APMAP, Adipocyte plasma membrane-associated protein in Oryctolagus cuniculus [A0A5F9D3C1]

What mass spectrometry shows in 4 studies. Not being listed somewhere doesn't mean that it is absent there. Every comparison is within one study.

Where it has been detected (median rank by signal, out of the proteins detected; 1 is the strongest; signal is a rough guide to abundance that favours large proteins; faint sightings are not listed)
liver (Oryctolagus cuniculus with Rabbit haemorrhagic disease virus): rank 400 of 1200 (1 study)
liver: rank 380 of 800 (3 studies, 320 to 470)
heart left ventricle: rank 1600 of 4300 (1 study)